# Homo sapiens TMEM184C, Transmembrane protein 184C [Q9NVA4]

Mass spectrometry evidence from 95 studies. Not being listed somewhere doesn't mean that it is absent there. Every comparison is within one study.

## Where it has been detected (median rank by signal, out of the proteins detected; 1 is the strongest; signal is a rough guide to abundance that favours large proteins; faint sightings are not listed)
- iPSC-derived macrophages	#2200 of 9100 (1 study)
- differentiated neural progenitor cells	#2200 of 5900 (1 study)
- IMR-90 cells	#2800 of 7500 (1 study)
- monocyte-derived macrophages	#2600 of 5900 (3 studies, 1100 to 3900)
- iPSC-derived astrocytes	#3200 of 6900 (3 studies, 2300 to 4200)
- iPSC-derived neurons	#3500 of 7500 (2 studies, 3300 to 3600)
- H441 cells	#3600 of 7700 (2 studies, 3300 to 3800)
- HEK293 cells	#3800 of 8900 (5 studies, 3400 to 5700)
- hepatic stellate cells	#3300 of 6400 (1 study)
- LPS141 cells	#3400 of 6600 (1 study)
- U-87 MG cells	#3900 of 7900 (2 studies, 2700 to 5100)
- cholangiocytes	#3900 of 7500 (1 study)
- HEK293T cells	#4200 of 8500 (6 studies, 2000 to 6600)
- cerebral organoids	#3900 of 7200 (2 studies, 3800 to 3900)
- HCT116 cells	#4100 of 7700 (4 studies, 3300 to 5600)
- jejunal enteroids	#3900 of 6700 (1 study)
- iPSC-derived cardiomyocytes	#5000 of 11000 (1 study)
- K562 cells	#4000 of 7000 (8 studies, middle half 3300 to 4700)
- neural stem cells	#4400 of 8400 (2 studies, 2400 to 6300)
- MEL202 R625G-DEG cells	#4400 of 7900 (1 study)
- A549 cells	#4200 of 7300 (3 studies, 3900 to 4700)
- MCF7 cells	#4800 of 8900 (1 study)
- GP2d cells	#4300 of 6700 (1 study)
- 22Rv1 cells	#4300 of 6600 (2 studies, 4000 to 4700)
- NB1 cells	#4900 of 8300 (2 studies, 3400 to 6400)
- iPSC-derived cardiac cells	#4400 of 6800 (1 study)
- iPSC-derived endothelial cells	#4400 of 6700 (1 study)
- iPSC-derived retinal pigment epithelium	#4700 of 7600 (1 study)
- HUVEC	#4500 of 6500 (1 study)
- melanoma cells	#4800 of 7400 (1 study)
- fibroblasts (Homo sapiens with human cytomegalovirus)	#4600 of 6600 (1 study)
- leukemic stem/progenitor cells	#5100 of 7800 (1 study)
- microglia	#5000 of 7200 (1 study)
- SU.86.86 cells	#5300 of 7900 (1 study)
- PSN1 cells	#5700 of 8900 (1 study)
- MDA-MB-231 cells	#5900 of 9300 (3 studies, 3900 to 5900)
- kidney tubular epithelial cells	#6300 of 9200 (1 study)

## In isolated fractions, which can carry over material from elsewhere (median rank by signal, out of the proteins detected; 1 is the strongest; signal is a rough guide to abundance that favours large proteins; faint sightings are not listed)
- A549 cells, late endosomes (Homo sapiens with Influenza A virus)	#340 of 7200 (1 study)
- K562 cells, lysosomes	#290 of 3700 (1 study)
- HEK293T cells, lysosomes	#260 of 2700 (1 study)
- A549 cells, early endosomes (Homo sapiens with Influenza A virus)	#1000 of 7400 (1 study)
- NBL-S cells, plasma membrane	#850 of 4800 (1 study)
- SH-SY5Y cells, plasma membrane	#860 of 4600 (1 study)
- NLF cells, plasma membrane	#970 of 4300 (1 study)
- P493-6 cells, membranes	#800 of 2700 (1 study)
- SK-N-AS cells, plasma membrane	#1000 of 4400 (1 study)
- neuroblastoma xenograft, plasma membrane	#1200 of 4500 (1 study)
- NGP cells, plasma membrane	#1300 of 5500 (1 study)
- IMR-90 cells, soluble fraction	#1800 of 7100 (1 study)

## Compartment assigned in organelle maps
- Golgi apparatus, including endosome and lysosome	HCC827 cells, MCF7 cells, NCI-H322 cells, U251 cells

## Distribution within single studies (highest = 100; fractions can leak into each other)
- BT-20 cells 100, HCC1419 cells 60, MCF7 cells 51, T47D cells 45, down to SUM149PT cells 26
- SK-MEL-1 cells 100, SK-MEL-3 cells 61, SH-4 cells 44, RPMI-7951 cells 43, down to A375 cells 25
- SK-N-AS cells 100, CAL-33 cells 60, HEK293T cells 48, Jurkat cells 35

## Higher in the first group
- FBL knockdown vs scrambled control, 48 h [cultured human cells]: 1.5x (n=3)
- FBL knockdown vs scrambled control, 96 h [cultured human cells]: 1.7x (n=3)
- 5 µM FRB44 vs untreated [patient-derived GNS166 glioma stem cells cultured as adherent neural stem cell cultures]: 2x (n=4)
- Torin2 (24 h) vs DMSO [human HMC3 microglial cells]: 2.3x (n=3)
- replicative senescent vs proliferative [total lysate of human IMR90 lung fibroblasts]: 1.8x (n=4)
- DMAG-17 (3 days) vs untreated [proliferative early-passage human IMR90 lung fibroblasts]: 1.6x (n=3)
- replicative senescence vs proliferative cells [human IMR90 lung fibroblasts]: 1.9x (n=4)
- day 1 vs day 0 of neuronal differentiation [H9 human embryonic stem cells differentiating into induced neurons by NGN2 induction]: 3.7x (n=2)
- day 2 vs day 0 of neuronal differentiation [H9 human embryonic stem cells differentiating into induced neurons by NGN2 induction]: 3.7x (n=2)
- day 4 vs day 0 of neuronal differentiation [H9 human embryonic stem cells differentiating into induced neurons by NGN2 induction]: 5x (n=2)
- day 6 vs day 0 of neuronal differentiation [H9 human embryonic stem cells differentiating into induced neurons by NGN2 induction]: 7.1x (n=2); this study has 3 more such comparisons
- iPSC-derived endothelial cells (day 21) vs undifferentiated iPSCs [human iPSC-derived endothelial cells vs human induced pluripotent stem cells]: 3.5x (n=3)
- day 17 of differentiation vs day 0 [human induced pluripotent stem cells differentiated into keratinocytes in culture]: 2x (n=5)
- day 7 of differentiation vs day 0 iPSCs [human Ff-I01 iPSCs differentiated into hepatocyte-like cells in 2D culture]: 2.4x (n=3)
- day 9 of differentiation vs day 0 iPSCs [human Ff-I01 iPSCs differentiated into hepatocyte-like cells in 2D culture]: 2.2x (n=3)
- day 11 of differentiation vs day 0 iPSCs [human Ff-I01 iPSCs differentiated into hepatocyte-like cells in 2D culture]: 2.7x (n=3)
- day 13 of differentiation vs day 0 iPSCs [human Ff-I01 iPSCs differentiated into hepatocyte-like cells in 2D culture]: 3.6x (n=3); this study has 2 more such comparisons
- apical-out suspension culture vs Matrigel culture, both in differentiation medium for 6 days [human jejunal enteroids derived from adult stem cells]: 1.7x (n=4)
- long-term estrogen deprivation vs parental regular medium [human MCF7 breast cancer cells]: 3.2x (n=3)
- day 3 vs day 0 of neuronal induction, 2D culture [human ReNcell neural stem cells differentiated into neurons]: 1.8x (n=2)
- day 18 vs day 0 of neuronal induction, 2D culture [human ReNcell neural stem cells differentiated into neurons]: 1.7x (n=2)
- differentiated vs undifferentiated, wild type [human SH-SY5Y neuroblastoma cells]: 2.6x (n=3)
- retinoic acid in 10% FBS for 6 days vs undifferentiated [human SH-SY5Y neuroblastoma cells]: 1.6x (n=3)
- 2% DMSO vs N2B27 medium without DMSO [human naive pluripotent stem cells differentiated in 2D culture toward trophectoderm]: 1.8x

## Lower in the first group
- 22Rv1 prostate cancer cells vs benign RWPE-1 cells, both in MEM [human 22Rv1 prostate cancer cells vs human RWPE-1 benign prostate epithelial cells]: quantified only in RWPE-1 MEM (n=3)
- nsp15 H235A EndoU mutant vs wild-type SARS-CoV-2 (72 h) [human stem cell-derived lung alveolar type II epithelial cells]: 1.7x (n=3)
- auxin-induced UPF1 depletion (12 h) vs DMSO [human HCT116 cells with auxin-inducible degron-tagged UPF1]: 1.9x (n=3)
- LYSET knockout vs wild type [lysosomes purified from human HEK293T cells]: 2.2x (n=3)
- iPSC 201B7 vs parental dermal fibroblasts [human induced pluripotent stem cells 201B7 vs human dermal fibroblasts HDF1388 in culture]: 1.6x (n=3)
- LNCaP prostate cancer cells vs benign RWPE-1 cells, both in MEM [human LNCaP prostate cancer cells vs human RWPE-1 benign prostate epithelial cells]: quantified only in RWPE-1 MEM (n=3)
- IFN-γ (24 h) vs no IFN-γ, both with PTP4A1 siRNA [human NCI-H1944 lung adenocarcinoma cells]: 1.4x (n=3)
- temozolomide for 6 days vs untreated [human U251 glioblastoma cells under continuous temozolomide treatment]: 2.1x (n=5)

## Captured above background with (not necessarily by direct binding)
- with hydroxylamine vs without hydroxylamine [acyl-biotin exchange pull-downs from human HEK293T cells]: quantified only in with hydroxylamine (n=2)
- alk-16 labelling vs DMSO, both hydroxylamine eluted [click chemistry streptavidin pull-downs (hydroxylamine eluted) from human HEK293T cells]: quantified only in alk-16 (n=3)

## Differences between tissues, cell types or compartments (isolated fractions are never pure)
- late vs early endosomes, infected without amphotericin B [Homo sapiens A549 cells]: 4.3x higher (n=3)
- membrane/organelle fraction vs cytosol, resting cells [Homo sapiens CD4+ T cells]: 2.6x higher (n=3)
- hepatic stellate cells vs hepatocytes [Homo sapiens]: 9.2x higher (n=3)

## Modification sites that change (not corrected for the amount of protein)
- S344 phosphorylation (Q9NVA4): PIM3 overexpression vs control [human liver cancer cells]: 1.7x higher (n=3)
- S422 phosphorylation (Q9NVA4): additional 10% serum (10 min) vs untreated [human SU-DHL-4 cells]: 8.4x higher (n=4)
- S432 and/or S435 phosphorylation (Q9NVA4): CT45 siRNA vs control siRNA, carboplatin [human 59M ovarian cancer cells]: quantified only in siCT45 carboplatin (n=4)